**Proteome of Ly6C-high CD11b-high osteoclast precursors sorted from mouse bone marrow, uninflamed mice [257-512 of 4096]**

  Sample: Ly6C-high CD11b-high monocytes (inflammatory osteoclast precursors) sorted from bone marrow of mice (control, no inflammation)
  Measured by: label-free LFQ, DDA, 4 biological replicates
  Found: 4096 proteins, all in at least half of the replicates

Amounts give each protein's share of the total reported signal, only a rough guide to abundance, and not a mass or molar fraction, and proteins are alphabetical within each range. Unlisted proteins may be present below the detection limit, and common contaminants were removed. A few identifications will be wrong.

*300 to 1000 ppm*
  Acaa2
  Acly
  Aco2
  Actb
  Ahcy
  Akr1a1
  Aldh9a1
  Anp32a
  Anp32b
  Anxa3
  Ap2b1
  Arcn1
  Arf1/Arf3
  Arhgap45
  Arhgef1
  Arpc4
  Arpc5
  Atp2a2
  Atp5pd
  Atp6v1b2
  Bcap31
  Bin2
  C3
  Cad
  Capza1
  Capza2
  Cast
  Cbx3
  Chd4
  Cndp2
  Copa
  Copb1
  Coro1b
  Coro1c
  Cox4i1
  Cox5a
  Cox5b
  Cox6c
  Cse1l
  Ctsb
  Ctss
  Ctsz
  Cyba
  Dars1
  Dbi
  Dbnl
  Ddx21
  Ddx39b
  Dek
  Dhx15
  Diaph1
  Dock2
  Dock8
  Dpysl2
  Dstn
  Eef1d
  Efhd2
  Eif2s1
  Eif2s3x/Eif2s3y
  Eif3b
  Eif3c
  Eif4a3
  Eif4b
  Eif4h
  Elavl1
  Eprs1
  Erp29
  Etfa
  Ezr
  Fam107b
  Fasn
  Fh
  Fkbp4
  Fmnl1
  Ftl1
  Fus
  Gart
  Gda
  Gm6793
  Gmfg
  Gnb2
  Gsn
  Gsr
  H2ax
  Hadhb
  Hba
  Hcfc1
  Hk2
  Hmgn2
  Hnrnpa0
  Hnrnpab
  Hnrnph1
  Hnrnpul1
  Hnrnpul2
  Hp1bp3
  Hspe1
  Hyou1
  Ifi204
  Ifi211
  Inpp5d
  Ipo5
  Iqgap2
  Kars1
  Kctd12
  Khdrbs1
  Khsrp
  Lasp1
  Lig1
  Lmnb2
  Lrrc59
  Ly6c2/Ly6c1
  Map4
  Mapk1
  Mapk14
  Mapre1
  Matr3
  Mcm2
  Mcm3
  Mcm4
  Mcm5
  Mcm6
  Mcm7
  Me2
  Mta2
  Mthfd1
  Mthfd1l
  Mybbp1a
  Myl12b/Myl9
  Myo1f
  Nasp
  Ncf1
  Ncf2
  Npc2
  Numa1
  Nup210
  Ogdh
  Ostf1
  Paics
  Pak2
  Parp1
  Pcbp2
  Pcna
  Pdcd6ip
  Phb2
  Phgdh
  Pitpna
  Plac8
  Plcg2
  Pld4
  Ppib
  Ppp1ca
  Prdx2
  Prdx6
  Prkcd
  Prpf19
  Prpf8
  Prtn3
  Psap
  Psma6
  Psma7
  Psmb8
  Psmc4
  Psmd1
  Psmd2
  Psme1
  Psme2
  Ptbp1
  Ptprc
  Pygl
  Rab14
  Rab1a
  Rab7a
  Rap1b
  Rbbp4
  Rdx
  Rnf213
  Rnpep
  Rpl13a
  Rpl14
  Rpl17
  Rpl19
  Rpl21
  Rpl22
  Rpl27
  Rpl30
  Rpl31
  Rpl32
  Rpl34
  Rpl35
  Rpl35a
  Rplp1
  Rplp2
  Rpn2
  Rps10
  Rps12
  Rps15a
  Rps20
  Rps25
  Rps27
  Rps6
  Rrm1
  S100a6
  Sdha
  Septin2
  Septin7
  Serpinb1a
  Set
  Sf3b1
  Sf3b2
  Sf3b3
  Shmt2
  Slc25a3
  Slk
  Smarca5
  Smc1a
  Smc2
  Smc3
  Smc4
  Snrnp200
  Snrpd2
  Srsf1
  Srsf7
  Ssb
  Ssrp1
  Stat1
  Stip1
  Stk10
  Stom
  Sun2
  Supt16h
  Tardbp
  Tcof1
  Tmed10
  Top1
  Top2a
  Tpm3
  Tpm4
  Tpr
  Tpt1
  Trim28
  Tufm
  Twf2
  Txn
  Txndc5
  Uggt1
  Ugt1a7
  Uqcrc1
  Uqcrc2
  Vapa
  Vav1
  Vcl
  Vdac2
  Vwa5a
  Xdh
  Ywhag
  Zyx